**Protein abundance in 3-day-old Arabidopsis thaliana rof1 rof2 double mutant seedlings grown at 22 °C (rows 1–403 of 2015)**

Whole seedlings of an Arabidopsis line lacking both ROF1 (FKBP62) and ROF2 (FKBP65) were grown for three days at 22 °C. These two FK506-binding peptidyl-prolyl isomerases associate with HSP90 and help regulate the heat-stress response. These unstressed plants are the control for heat treatment of the double mutant.

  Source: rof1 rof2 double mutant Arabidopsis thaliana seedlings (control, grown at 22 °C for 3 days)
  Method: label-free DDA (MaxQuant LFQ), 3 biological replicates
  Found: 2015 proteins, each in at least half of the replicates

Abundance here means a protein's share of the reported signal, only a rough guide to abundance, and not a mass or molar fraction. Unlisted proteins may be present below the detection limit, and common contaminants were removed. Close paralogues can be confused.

gene	accession	name	share (%)
CRC	Q96318	12S seed storage protein CRC	15
CRA1	P15455	12S seed storage protein CRA1	6.9
CRB	P15456	12S seed storage protein CRB	4.3
rbcL	O03042	Ribulose bisphosphate carboxylase large chain	3.4
AT2S4	P15460	2S seed storage protein 4	1.6
A2/A4/A3/…	Q8W4H7	Elongation factor 1-alpha 2	1.2
RBCS-3B/RBCS-2B	P10798	Ribulose bisphosphate carboxylase small subunit 3B, chloroplastic	1.1
AT2S3	P15459	2S seed storage protein 3	1
CRD	Q9ZWA9	12S seed storage protein CRD	0.9
PAP85	Q9LUJ7	Vicilin-like seed storage protein At3g22640	0.87
CPN60B1	P21240	Chaperonin 60 subunit beta 1, chloroplastic	0.72
GAPC1	P25858	Glyceraldehyde-3-phosphate dehydrogenase GAPC1, cytosolic	0.71
CPN60A1	P21238	Chaperonin 60 subunit alpha 1, chloroplastic	0.68
ICL	P28297	Isocitrate lyase	0.66
CPN20	O65282	20 kDa chaperonin, chloroplastic	0.6
LTP2	Q9S7I3	Non-specific lipid-transfer protein 2	0.59
RCA	P10896	Ribulose bisphosphate carboxylase/oxygenase activase, chloroplastic	0.57
SESA5	Q9FH31	2S seed storage protein 5	0.55
At5g40420	Q39165	Oleosin 21.2 kDa	0.49
MS1	O50008	5-methyltetrahydropteroyltriglutamate--homocysteine methyltransferase 1	0.48
HSP70-1	P22953	Heat shock 70 kDa protein 1	0.48
HSP70-6	Q9STW6	Heat shock 70 kDa protein 6, chloroplastic	0.47
atpB	P19366	ATP synthase subunit beta, chloroplastic	0.46
TKL-1	Q8RWV0	Transketolase-1, chloroplastic	0.45
FBA6	Q9SJQ9	Fructose-bisphosphate aldolase 6, cytosolic	0.43
CAT2	P25819	Catalase-2	0.42
LOS1	Q9ASR1	Elongation factor 2	0.39
AT2S1	P15457	2S seed storage protein 1	0.39
PBP1	O04314	PYK10-binding protein 1	0.37
PGK1	Q9LD57	Phosphoglycerate kinase 1, chloroplastic	0.35
FBA2	Q944G9	Fructose-bisphosphate aldolase 2, chloroplastic	0.35
PED1	Q56WD9	3-ketoacyl-CoA thiolase 2, peroxisomal	0.35
ATTI7	Q42330	Defensin-like protein 192	0.34
MLS	Q9LZC3	Malate synthase	0.34
GAPB	P25857	Glyceraldehyde-3-phosphate dehydrogenase GAPB, chloroplastic	0.34
MDH1	P93819	Malate dehydrogenase 1, cytoplasmic	0.33
RBCS-1A	P10795	Ribulose bisphosphate carboxylase small subunit 1A, chloroplastic	0.3
At4g36700	F4JQG6	Vicilin-like seed storage protein At4g36700	0.29
SAHH1	O23255	Adenosylhomocysteinase 1	0.29
HSP90-3	P51818	Heat shock protein 90-3	0.27
At5g08690/At5g08670/At5g08680	P83484	ATP synthase subunit beta-2, mitochondrial	0.27
TUFA	P17745	Elongation factor Tu, chloroplastic	0.27
ENO2	P25696	Bifunctional enolase 2/transcriptional activator	0.26
CLPC1	Q9FI56	Chaperone protein ClpC1, chloroplastic	0.26
ACT7	P53492	Actin-7	0.26
PSBO2	Q9S841	Oxygen-evolving enhancer protein 1-2, chloroplastic	0.26
RPL12C/RPL12A	P36212	Large ribosomal subunit protein bL12cx	0.26
JAL34	O04310	Jacalin-related lectin 34	0.26
ATS3	Q9LYP6	Embryo-specific protein ATS3	0.25
CPN60	P29197	Chaperonin CPN60, mitochondrial	0.25
CTIMC	P48491	Triosephosphate isomerase, cytosolic	0.25
At3g01570	Q9SS98	Oleosin 5	0.25
ACO3	Q9SIB9	Aconitate hydratase 3, mitochondrial	0.25
ATTI2	O22866	Defensin-like protein 193	0.25
BCA1	P27140	Beta carbonic anhydrase 1, chloroplastic	0.24
RPP0B	Q42112	Large ribosomal subunit protein uL10y	0.24
NSP1	Q9SDM9	Thiohydroximate-O-sulfate sulfur/sulfate-lyase (nitrile-forming) NSP1	0.23
OL2	Q42431	Oleosin 20.3 kDa	0.23
HSP90-5	Q9SIF2	Heat shock protein 90-5, chloroplastic	0.23
RPS8A	Q93VG5	Small ribosomal subunit protein eS8z	0.22
RPL4A	Q9SF40	Large ribosomal subunit protein uL4z	0.22
RPS3A	Q9SIP7	Small ribosomal subunit protein uS3z	0.21
FBA8	Q9LF98	Fructose-bisphosphate aldolase 8, cytosolic	0.21
RPS14B	Q9CAX6	Small ribosomal subunit protein uS11y	0.2
ATPA	P92549	ATP synthase subunit alpha, mitochondrial	0.2
GLL23	Q8W4H8	Inactive GDSL esterase/lipase-like protein 23	0.2
BIP2	Q39043	Heat shock 70 kDa protein BIP2	0.2
RBG8	Q03251	Glycine-rich RNA-binding protein 8	0.19
RPL12B	Q9LFH5	Large ribosomal subunit protein uL11y	0.19
PGK3	Q9SAJ4	Phosphoglycerate kinase 3, cytosolic	0.19
APA1	O65390	Aspartic proteinase A1	0.19
PDIL1-1	Q9XI01	Protein disulfide isomerase-like 1-1	0.19
TUBA4/TUBA2	Q0WV25	Tubulin alpha-4 chain	0.19
GLO2	Q9LRS0	Glycolate oxidase 2	0.19
PSBQ1	Q9XFT3	Oxygen-evolving enhancer protein 3-1, chloroplastic	0.18
GRF1	P42643	14-3-3-like protein GF14 chi	0.18
RPS4A/RPS4B	Q93VH9	Small ribosomal subunit protein eS4z	0.18
ASP2	P46645	Aspartate aminotransferase, cytoplasmic isozyme 1	0.18
BGLU23	Q9SR37	Beta-glucosidase 23	0.18
PETs	Q9SZD6	Polyprotein of EF-Ts, chloroplastic	0.17
ARP1	P17094	Large ribosomal subunit protein uL3z	0.17
At1g07660	P59259	Histone H4	0.17
RPS6B	P51430	Small ribosomal subunit protein eS6y	0.17
AVP1	P31414	Pyrophosphate-energized vacuolar membrane proton pump 1	0.17
GSTF8	Q96266	Glutathione S-transferase F8, chloroplastic	0.17
ASP1	P46643	Aspartate aminotransferase, mitochondrial	0.17
RPL11B/RPL11A	P42794	Large ribosomal subunit protein uL5y/uL5x/uL5w	0.17
PSBP1	Q42029	Oxygen-evolving enhancer protein 2-1, chloroplastic	0.16
CDC48A	P54609	Cell division control protein 48 homolog A	0.16
RPL18C	Q940B0	Large ribosomal subunit protein eL18x	0.16
AAC1	P31167	ADP,ATP carrier protein 1, mitochondrial	0.16
MFP2	Q9ZPI5	Peroxisomal fatty acid beta-oxidation multifunctional protein MFP2	0.16
At1g57720	Q9FVT2	Probable elongation factor 1-gamma 2	0.16
At1g53240	Q9ZP06	Malate dehydrogenase 1, mitochondrial	0.16
RPL6B/RPL6C	Q9C9C6	Large ribosomal subunit protein eL6y	0.16
TUBB3/TUBB2	Q9ASR0	Tubulin beta-3 chain	0.16
RPS20A	P49200	Small ribosomal subunit protein uS10z/uS10x	0.15
GSA2	Q42522	Glutamate-1-semialdehyde 2,1-aminomutase 2, chloroplastic	0.15
HSP90-1	P27323	Heat shock protein 90-1	0.15
PRXIIE	Q949U7	Peroxiredoxin-2E, chloroplastic	0.15
RPSaA	Q08682	Small ribosomal subunit protein uS2z	0.15
RPL22B	Q9M9W1	Large ribosomal subunit protein eL22z	0.15
RPS18A	P34788	Small ribosomal subunit protein uS13z/uS13y/uS13x	0.15
TIF4A-2	P41377	Eukaryotic initiation factor 4A-2	0.15
HSP70-10	Q9LDZ0	Heat shock 70 kDa protein 10, mitochondrial	0.14
TPP2	F4JVN6	Tripeptidyl-peptidase 2	0.14
RPL28A	O82204	Large ribosomal subunit protein eL28z	0.14
RPS27AC/RPS27AB/RPS27AA	P59233	Ubiquitin-ribosomal protein eS31x fusion protein	0.14
At3g58610	Q05758	Ketol-acid reductoisomerase, chloroplastic	0.14
At5g19510	Q9SCX3	Elongation factor 1-beta 2	0.14
RPL9B	P49209	Large ribosomal subunit protein uL6z/uL6y	0.13
psbC	P56778	Photosystem II CP43 reaction center protein	0.13
RPS2C	P49688	Small ribosomal subunit protein uS5x	0.13
RPS13B	P59224	Small ribosomal subunit protein uS15y	0.13
VHA-A	O23654	V-type proton ATPase catalytic subunit A	0.13
CICDH	Q9SRZ6	Cytosolic isocitrate dehydrogenase [NADP]	0.13
PCK1	Q9T074	Phosphoenolpyruvate carboxykinase (ATP) 1	0.13
RPL26A	P51414	Large ribosomal subunit protein uL24z	0.13
RPL13B	P41127	Large ribosomal subunit protein eL13z	0.13
APX1	Q05431	L-ascorbate peroxidase 1, cytosolic	0.13
RPS9B	Q9LXG1	Small ribosomal subunit protein uS4z	0.13
RPS16C	Q42340	Small ribosomal subunit protein uS9x	0.12
PSBS	Q9XF91	Photosystem II 22 kDa protein, chloroplastic	0.12
LTP1	Q42589	Non-specific lipid-transfer protein 1	0.12
CYP20-3	P34791	Peptidyl-prolyl cis-trans isomerase CYP20-3, chloroplastic	0.12
HSD1	P0DKC6	11-beta-hydroxysteroid dehydrogenase 1B	0.12
BAS1	Q96291	2-Cys peroxiredoxin BAS1, chloroplastic	0.12
TRX3	Q42403	Thioredoxin H3	0.12
VDAC1	Q9SRH5	Mitochondrial outer membrane protein porin 1	0.12
GLU1	Q9ZNZ7	Ferredoxin-dependent glutamate synthase 1, chloroplastic/mitochondrial	0.12
CP29B	Q9ZUU4	RNA-binding protein CP29B, chloroplastic	0.12
ELF5A-2	Q93VP3	Eukaryotic translation initiation factor 5A-2	0.12
APA2	Q8VYL3	Aspartic proteinase A2	0.12
GLN2	Q43127	Glutamine synthetase, chloroplastic/mitochondrial	0.12
VDAC3	Q9SMX3	Mitochondrial outer membrane protein porin 3	0.11
RPS25E/RPS25A	Q9T029	Small ribosomal subunit protein eS25w	0.11
PREP1	Q9LJL3	Presequence protease 1, chloroplastic/mitochondrial	0.11
GRF3	P42644	14-3-3-like protein GF14 psi	0.11
NDK1	P39207	Nucleoside diphosphate kinase 1	0.11
At1g30230	P48006	Elongation factor 1-delta 1	0.11
RPL23A	P49690	Large ribosomal subunit protein uL14x/uL14z/uL14y	0.11
At4g23680	Q9SUQ9	AT4g23680/F9D16_150	0.11
GAPA1	P25856	Glyceraldehyde-3-phosphate dehydrogenase GAPA1, chloroplastic	0.11
RPL7C	P60039	Large ribosomal subunit protein uL30x	0.11
GRF10	P48347	14-3-3-like protein GF14 epsilon	0.11
CHLI1	P16127	Magnesium-chelatase subunit ChlI-1, chloroplastic	0.11
RPL23AB/RPL23AA	Q9M3C3	Large ribosomal subunit protein uL23y	0.11
LHCB1.2/LHCB1.1/LHCB1.3	Q8VZ87	Chlorophyll a-b binding protein 3, chloroplastic	0.11
LEA29	Q9LW12	Late embryogenesis abundant protein 29	0.11
PDX11	O80448	Pyridoxal 5'-phosphate synthase subunit PDX1.1	0.11
HEMC	Q43316	Porphobilinogen deaminase, chloroplastic	0.11
HSP90-7	Q9STX5	Endoplasmin homolog	0.11
CRT1	O04151	Calreticulin-1	0.1
MDAR1	Q9LFA3	Monodehydroascorbate reductase 1, peroxisomal	0.1
UGP1	P57751	UTP--glucose-1-phosphate uridylyltransferase 1	0.1
RGP2	Q9LFW1	UDP-arabinopyranose mutase 2	0.1
METK4	Q9LUT2	S-adenosylmethionine synthase 4	0.1
PER12	Q96520	Peroxidase 12	0.1
CHC2	Q0WLB5	Clathrin heavy chain 2	0.1
ChlADR1	Q9FZ42	NADPH-dependent aldehyde reductase 1, chloroplastic	0.098
CHLP	Q9CA67	Geranylgeranyl diphosphate reductase, chloroplastic	0.097
RPS26B	Q8LPJ7	Small ribosomal subunit protein eS26z	0.096
AHA2	P19456	ATPase 2, plasma membrane-type	0.096
VHA-B1/VHA-B3	P11574	V-type proton ATPase subunit B1	0.096
BCA2	P42737	Beta carbonic anhydrase 2, chloroplastic	0.094
petA	P56771	Cytochrome f	0.093
NAI2	Q9LSB4	TSA1-like protein	0.093
RBG7	Q03250	Glycine-rich RNA-binding protein 7	0.093
GGAT1	Q9LR30	Glutamate--glyoxylate aminotransferase 1	0.093
OBAP2A	Q941A4	Oil body-associated protein 2A	0.093
ADK1	Q9SF85	Adenosine kinase 1	0.092
LPD1	Q9M5K3	Dihydrolipoyl dehydrogenase 1, mitochondrial	0.092
RPS1	Q93VC7	Small ribosomal subunit protein bS1c	0.091
CNX1	P29402	Calnexin homolog 1	0.091
psaD1/PSAD2	Q9S7H1	Photosystem I reaction center subunit II-1, chloroplastic	0.091
CAM5/CAM6/CAM7/…	Q682T9	Calmodulin-5	0.09
SHM1	Q9SZJ5	Serine hydroxymethyltransferase 1, mitochondrial	0.09
RPL8A	P46286	Large ribosomal subunit protein uL2z	0.09
psbD	P56761	Photosystem II D2 protein	0.089
TIC110	Q8LPR9	Protein TIC110, chloroplastic	0.089
MDAR5	P92947	Monodehydroascorbate reductase, chloroplastic/mitochondrial	0.088
ABR	Q9M892	AT3g02480/F16B3_11	0.087
At2g28490	Q9SK09	Vicilin-like seed storage protein At2g28490	0.087
LHCB5	Q9XF89	Chlorophyll a-b binding protein CP26, chloroplastic	0.087
RAN1/RAN3/RAN2	P41916	GTP-binding nuclear protein Ran-1	0.086
PSRP2	Q8VYM4	Small ribosomal subunit protein cS22	0.086
RPS5A	Q9ZUT9	Small ribosomal subunit protein uS7z	0.086
CYP18-3	P34790	Peptidyl-prolyl cis-trans isomerase CYP18-3	0.085
RPS27A/RPS27B	O64650	Small ribosomal subunit protein eS27z	0.085
PORB	P21218	Protochlorophyllide reductase B, chloroplastic	0.085
At5g02240	Q94EG6	Uncharacterized protein At5g02240	0.084
RPL14B	Q9T043	Large ribosomal subunit protein eL14y	0.084
RPS12C	Q9SKZ3	Small ribosomal subunit protein eS12y	0.083
CYP18-4	Q42406	Peptidyl-prolyl cis-trans isomerase CYP18-4	0.083
CP29A	Q43349	29 kDa ribonucleoprotein, chloroplastic	0.083
At5g28840	Q93VR3	GDP-mannose 3,5-epimerase	0.083
AAE3	Q9SMT7	Oxalate--CoA ligase	0.082
RPS3AB	Q42262	Small ribosomal subunit protein eS1y	0.082
At5g22880/At3g46030/At1g07790/…	Q9FFC0	Histone H2B.10	0.081
MOJ9.20	F4K5B9	Eukaryotic aspartyl protease family protein	0.081
TSN2	Q9FLT0	Ribonuclease TUDOR 2	0.08
NUDT3	Q8L831	Nudix hydrolase 3	0.08
At3g47520	Q9SN86	Malate dehydrogenase, chloroplastic	0.079
RPP2A	P51407	Large ribosomal subunit protein P2z	0.078
RPL5A	Q8LBI1	Large ribosomal subunit protein uL18z	0.078
At1g13930	Q9XI93	Nodulin-related protein 2	0.078
MLP2	Q96274	Major latex homologue type2	0.078
OBAP1A	Q9ZVY7	Oil body-associated protein 1A	0.077
RPS19C	Q9FNP8	Small ribosomal subunit protein eS19x	0.076
PSAF	Q9SHE8	Photosystem I reaction center subunit III, chloroplastic	0.075
RGGC	Q9LVT8	RGG repeats nuclear RNA binding protein C	0.075
RRF	Q9M1X0	Ribosome-recycling factor, chloroplastic	0.075
ANN1	Q9SYT0	Annexin D1	0.074
RH3	Q8L7S8	DEAD-box ATP-dependent RNA helicase 3, chloroplastic	0.073
TIG	Q8S9L5	Trigger factor-like protein TIG, Chloroplastic	0.073
ATPC1	Q01908	ATP synthase gamma chain 1, chloroplastic	0.072
RPL3A	Q9SKX4	Large ribosomal subunit protein uL3c	0.072
CPEFG	Q9SI75	Elongation factor G, chloroplastic	0.072
HSP70-9	Q8GUM2	Heat shock 70 kDa protein 9, mitochondrial	0.071
Lhcb6	Q9XF90	Chlorophyll a-b binding protein, chloroplastic	0.071
SHM4	O23254	Serine hydroxymethyltransferase 4	0.071
LAP1	P30184	Leucine aminopeptidase 1	0.071
APX3	Q42564	L-ascorbate peroxidase 3	0.07
TRG1	A0A0K2S4Q7	alpha-D-xyloside xylohydrolase	0.07
RPL32A	P49211	Large ribosomal subunit protein eL32z	0.069
CPN10	P34893	10 kDa chaperonin, mitochondrial	0.069
RPL1	Q9LY66	Large ribosomal subunit protein uL1c	0.069
At3g55800	P46283	Sedoheptulose-1,7-bisphosphatase, chloroplastic	0.069
GDCST	O65396	Aminomethyltransferase, mitochondrial	0.069
JAL4	Q9LQ31	Jacalin-related lectin 4	0.068
ASP3	P46644	Aspartate aminotransferase 3, chloroplastic	0.068
AAC2	P40941	ADP,ATP carrier protein 2, mitochondrial	0.068
RACK1A	O24456	Small ribosomal subunit protein RACK1z	0.068
GRF2	Q01525	14-3-3-like protein GF14 omega	0.068
RPL5	O04603	Large ribosomal subunit protein uL5c	0.067
PPDK	O23404	Pyruvate, phosphate dikinase 1, chloroplastic	0.067
RPS17C/RPS17B/RPS17D/…	Q9SQZ1	Small ribosomal subunit protein eS17x	0.067
At2g20420	O82662	Succinate--CoA ligase [ADP-forming] subunit beta, mitochondrial	0.067
psbB	P56777	Photosystem II CP47 reaction center protein	0.066
RPL19A	Q9SRX2	Large ribosomal subunit protein eL19x	0.065
RPS11A	P16181	Small ribosomal subunit protein uS17z	0.065
CSP41B	Q9SA52	Chloroplast stem-loop binding protein of 41 kDa b, chloroplastic	0.065
MPT3	Q9FMU6	Mitochondrial phosphate carrier protein 3, mitochondrial	0.065
At1g09640	O04487	Probable elongation factor 1-gamma 1	0.064
HSP70-15	F4HQD4	Heat shock 70 kDa protein 15	0.064
lea32	Q9ZRT9	LEA	0.064
RACK1B	Q9C4Z6	Small ribosomal subunit protein RACK1y	0.064
HSP70-4	Q9LHA8	Heat shock 70 kDa protein 4	0.063
RPL15	P25873	Large ribosomal subunit protein uL15c	0.063
CAT3	Q42547	Catalase-3	0.063
RPP2B	Q9SLF7	Large ribosomal subunit protein P2y	0.063
At4g23670	Q9SUR0	AT4G23670 protein	0.063
FBA1	Q9SJU4	Fructose-bisphosphate aldolase 1, chloroplastic	0.063
RPL10AA	Q8VZB9	Large ribosomal subunit protein uL1z	0.062
At1g23190	O49299	Probable phosphoglucomutase, cytoplasmic 1	0.062
At1g09310	Q9ZPZ4	T31J12.3 protein	0.061
GSTU19	Q9ZRW8	Glutathione S-transferase U19	0.061
PER1	O04005	1-Cys peroxiredoxin PER1	0.061
ASP5	P46248	Aspartate aminotransferase, chloroplastic	0.06
CP31A	Q04836	31 kDa ribonucleoprotein, chloroplastic	0.06
TOC159	O81283	Translocase of chloroplast 159, chloroplastic	0.06
ADH2	Q96533	Alcohol dehydrogenase class-3	0.06
RPL7AB	Q9LZH9	Large ribosomal subunit protein eL8y	0.059
BTF3	Q9SMW7	Basic transcription factor 3	0.059
ERD14	P42763	Dehydrin ERD14	0.059
TIM	Q9SKP6	Triosephosphate isomerase, chloroplastic	0.058
rps7-A	P61841	Small ribosomal subunit protein uS7cz/uS7cy	0.058
LHCB4.1	Q07473	Chlorophyll a-b binding protein CP29.1, chloroplastic	0.058
RPL30C/RPL30A	Q9LSA3	Large ribosomal subunit protein eL30x	0.058
MPPalpha1	Q9ZU25	Probable mitochondrial-processing peptidase subunit alpha-1, mitochondrial	0.058
RPS12A	Q9S9P1	Small ribosomal subunit protein eS12z	0.058
RPL35A	Q9SF53	Large ribosomal subunit protein uL29z	0.058
PSBQ2	Q41932	Oxygen-evolving enhancer protein 3-2, chloroplastic	0.058
CPN60B2	Q9LJE4	Chaperonin 60 subunit beta 2, chloroplastic	0.058
RPL10A/RPL10B	Q93VT9	Large ribosomal subunit protein uL16z	0.057
GLX1	O65398	Lactoylglutathione lyase GLX1	0.057
PSAE1	Q9S831	Photosystem I reaction center subunit IV A, chloroplastic	0.057
RPL18AB	P51418	Large ribosomal subunit protein eL20y	0.057
ACP4	Q9SW21	Acyl carrier protein 4, chloroplastic	0.057
RPS15AA	P42798	Small ribosomal subunit protein uS8z/uS8w	0.057
psaB	P56767	Photosystem I P700 chlorophyll a apoprotein A2	0.057
PRXQ	Q9LU86	Peroxiredoxin Q, chloroplastic	0.056
TRA2	Q9LYR4	Aldolase-type TIM barrel family protein	0.056
HSP70-7	Q9LTX9	Heat shock 70 kDa protein 7, chloroplastic	0.056
VHA-E1	Q39258	V-type proton ATPase subunit E1	0.056
F26G5_50	Q9LXQ2	At3g44100	0.055
RPS15A/RPS15D	Q08112	Small ribosomal subunit protein uS19u	0.055
FTSH5	Q9FH02	ATP-dependent zinc metalloprotease FTSH 5, chloroplastic	0.055
MPPbeta	Q42290	Probable mitochondrial-processing peptidase subunit beta, mitochondrial	0.054
CYP19-1	Q38900	Peptidyl-prolyl cis-trans isomerase CYP19-1	0.054
GLDP1	Q94B78	Glycine dehydrogenase (decarboxylating) 1, mitochondrial	0.054
PSBO1	P23321	Oxygen-evolving enhancer protein 1-1, chloroplastic	0.054
GER3	P94072	Germin-like protein subfamily 3 member 3	0.054
PAG1	O23715	Proteasome subunit alpha type-3	0.054
DJ1A	Q9FPF0	Protein DJ-1 homolog A	0.054
PRXIIF	Q9M7T0	Peroxiredoxin-2F, mitochondrial	0.054
rps3	P56798	Small ribosomal subunit protein uS3c	0.054
psbE	P56779	Cytochrome b559 subunit alpha	0.053
petC	Q9ZR03	Cytochrome b6-f complex iron-sulfur subunit, chloroplastic	0.053
RPL27C	P51419	Large ribosomal subunit protein eL27x	0.053
RIDA	Q94JQ4	Reactive Intermediate Deaminase A, chloroplastic	0.052
RPN1A	Q9SIV2	26S proteasome non-ATPase regulatory subunit 2 homolog A	0.052
RPL6	O23049	Large ribosomal subunit protein uL6c	0.052
ALDH2B4	Q9SU63	Aldehyde dehydrogenase family 2 member B4, mitochondrial	0.052
PBA1	Q8LD27	Proteasome subunit beta type-6	0.051
ACT2	Q96292	Actin-2	0.051
CSY3	Q9SJH7	Citrate synthase 3, peroxisomal	0.051
PAE1	O81149	Proteasome subunit alpha type-5-A	0.051
TCTP1	P31265	Translationally-controlled tumor protein 1	0.05
PMDH1	O82399	Malate dehydrogenase 1, peroxisomal	0.05
LEA25	Q9SIN3	Late embryogenesis abundant domain-containing protein / LEA domain-containing protein	0.05
ACX1	O65202	Peroxisomal acyl-coenzyme A oxidase 1	0.05
SAP1	Q9ZVS5	Eukaryotic aspartyl protease family protein	0.05
atpF	P56759	ATP synthase subunit b, chloroplastic	0.05
ATPD	Q9SSS9	ATP synthase subunit delta, chloroplastic	0.049
HSP70-3	O65719	Heat shock 70 kDa protein 3	0.049
RPL11	Q9MAP3	Large ribosomal subunit protein uL11c	0.049
ALDH11A3	Q1WIQ6	NADP-dependent glyceraldehyde-3-phosphate dehydrogenase	0.049
VDAC2	Q9FJX3	Mitochondrial outer membrane protein porin 2	0.049
ACBP6	P57752	Acyl-CoA-binding domain-containing protein 6	0.049
RPL13AA	Q9SFU1	Large ribosomal subunit protein uL13z	0.048
PDIL1-2	Q9SRG3	Protein disulfide isomerase-like 1-2	0.048
TOC75-3	Q9STE8	Protein TOC75-3, chloroplastic	0.048
RPT1A	Q9SSB5	26S proteasome regulatory subunit 7 homolog A	0.048
OASA1	P47998	Cysteine synthase 1	0.048
RPL9	P25864	Large ribosomal subunit protein bL9c	0.048
FTSH2	O80860	ATP-dependent zinc metalloprotease FTSH 2, chloroplastic	0.048
PDF1.1	P30224	Defensin-like protein 13	0.047
DAP	Q93ZN9	LL-diaminopimelate aminotransferase, chloroplastic	0.047
RPL13AB	Q9LRX8	Large ribosomal subunit protein uL13y	0.047
TIL	Q9FGT8	Temperature-induced lipocalin-1	0.047
RPL4D	P49691	Large ribosomal subunit protein uL4y	0.047
CYSC1	Q9S757	Bifunctional L-3-cyanoalanine synthase/cysteine synthase C1, mitochondrial	0.047
YchF1	Q9SA73	Obg-like ATPase 1	0.047
PSAN	P49107	Photosystem I reaction center subunit N, chloroplastic	0.047
ATX1	Q94BT9	Copper transport protein ATX1	0.046
CCT8	Q94K05	T-complex protein 1 subunit theta	0.046
rpl14	P56792	Large ribosomal subunit protein uL14c	0.046
SCP2	Q9FMN0	Sterol carrier protein 2	0.046
APA3	Q9XEC4	Aspartic proteinase A3	0.046
At5g06290	Q9C5R8	2-Cys peroxiredoxin BAS1-like, chloroplastic	0.046
MPA1	Q8H0S9	Puromycin-sensitive aminopeptidase	0.046
PBF1	P42742	Proteasome subunit beta type-1	0.046
PDIL2-1	O22263	Protein disulfide-isomerase like 2-1	0.046
CPX1	Q9LR75	Coproporphyrinogen-III oxidase 1, chloroplastic	0.046
LFNR2	Q8W493	Ferredoxin--NADP reductase, leaf isozyme 2, chloroplastic	0.045
MDAR2	Q93WJ8	Monodehydroascorbate reductase 2	0.045
PLDALPHA1	Q38882	Phospholipase D alpha 1	0.045
PSAL	Q9SUI4	Photosystem I reaction center subunit XI, chloroplastic	0.045
At5g01670	Q8GXW0	At5g01670	0.045
PLAT2	Q9SIE7	PLAT domain-containing protein 2	0.045
RPI3	Q9S726	Probable ribose-5-phosphate isomerase 3, chloroplastic	0.045
NDPK3/NDK4	O49203	Nucleoside diphosphate kinase III, chloroplastic/mitochondrial	0.045
At2g34700	O64586	Pollen Ole e 1 allergen and extensin family protein	0.044
PAF1	P34066	Proteasome subunit alpha type-1-A	0.044
At2g37660	O80934	Uncharacterized protein At2g37660, chloroplastic	0.044
NIT1	P32961	Nitrilase 1	0.044
SDH1-1	O82663	Succinate dehydrogenase [ubiquinone] flavoprotein subunit 1, mitochondrial	0.044
FUM1	P93033	Fumarate hydratase 1, mitochondrial	0.044
At3g52300	Q9FT52	ATP synthase subunit d, mitochondrial	0.044
PDH2	Q38799	Pyruvate dehydrogenase E1 component subunit beta-1, mitochondrial	0.044
DTC	Q9C5M0	Mitochondrial dicarboxylate/tricarboxylate transporter DTC	0.044
At1g29880	O23627	Glycine--tRNA ligase, mitochondrial 1	0.044
RPS20	Q9ASV6	Small ribosomal subunit protein bS20c	0.044
At1g03680	O48737	Thioredoxin M1, chloroplastic	0.043
BTR1	Q9LZ82	Protein BTR1	0.043
P23-1	Q8L7U4	Co-chaperone protein p23-1	0.043
T22H22.25	Q9ZVL0	Glycoprotein membrane GPI-anchored	0.043
NIT3	P46010	Nitrilase 3	0.043
GSTF10	P42761	Glutathione S-transferase F10	0.043
BGLC1	Q8W112	Beta-D-glucan exohydrolase-like protein	0.043
rpl2-A	P56791	Large ribosomal subunit protein uL2cz/uL2cy	0.043
OMT1	Q9FK25	Flavone 3'-O-methyltransferase 1	0.043
At5g26280	Q93Z83	AT5g26280/T19G15_130	0.043
XYLA	Q9FKK7	Xylose isomerase	0.043
MOD1	Q9SLA8	Enoyl-[acyl-carrier-protein] reductase [NADH], chloroplastic	0.042
HPR	Q9C9W5	Glycerate dehydrogenase HPR, peroxisomal	0.042
At2g21870	Q9SJ12	Probable ATP synthase 24 kDa subunit, mitochondrial	0.042
GLO1	Q9LRR9	Glycolate oxidase 1	0.042
ANN2	Q9XEE2	Annexin D2	0.042
rps5	P93014	Small ribosomal subunit protein uS5c	0.042
At1g78820	Q9ZVA1	EP1-like glycoprotein 1	0.042
RPL27AB/RPL27AC	Q9LR33	Large ribosomal subunit protein uL15y	0.042
PDX13	Q8L940	Pyridoxal 5'-phosphate synthase subunit PDX1.3	0.042
AKR2A	Q9SAR5	Ankyrin repeat domain-containing protein 2A	0.042
RPT5A/RPT5B	Q9SEI2	26S proteasome regulatory subunit 6A homolog A	0.042
At2g10940	Q9SKI0	At2g10940/F15K19.1	0.041
GRF5	P42645	14-3-3-like protein GF14 upsilon	0.041
JAL11	Q5XF82	Jacalin-related lectin 11	0.041
APM1	Q8VZH2	Aminopeptidase M1	0.041
GLB1	Q9ZST4	Nitrogen regulatory protein P-II homolog	0.041
ACX3	P0CZ23	Acyl-coenzyme A oxidase 3, peroxisomal	0.041
At2g21390	Q9SJT9	Coatomer subunit alpha-2	0.041
MTHFR1	Q9SE60	Methylenetetrahydrofolate reductase (NADH) 1	0.041
EBP1	Q96327	ERBB-3 BINDING PROTEIN 1	0.04
RPS6A	O48549	Small ribosomal subunit protein eS6z	0.04
At1g32060	P25697	Phosphoribulokinase, chloroplastic	0.04
RPL18	Q9SX68	Large ribosomal subunit protein uL18c	0.04
LFNR1	Q9FKW6	Ferredoxin--NADP reductase, leaf isozyme 1, chloroplastic	0.04
RPL7B	P60040	Large ribosomal subunit protein uL30y	0.039
ACLB-1	Q9C522	ATP-citrate synthase beta chain protein 1	0.039
CP33	Q39061	RNA-binding protein CP33, chloroplastic	0.039
RPL17A/RPL17B	Q93VI3	Large ribosomal subunit protein uL22z	0.039

Seed-derived proteins dominate the top of this list: the 12S cruciferins, several 2S albumins, vicilin-like storage proteins, an oleosin and the embryo-specific protein ATS3, together with glyoxylate cycle enzymes. This suggests these seedlings retained more of their seed reserves at the time of sampling.